**d3635 (2',5'-phosphodiesterase 12), Drosophila melanogaster**

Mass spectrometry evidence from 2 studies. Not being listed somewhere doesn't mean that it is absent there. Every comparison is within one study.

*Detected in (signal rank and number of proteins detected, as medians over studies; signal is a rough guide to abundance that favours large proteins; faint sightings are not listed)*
testis; no. 1900 of 5700 (1 study)
prepupa; no. 3900 of 6900 (1 study)
larva; no. 3400 of 5000 (1 study)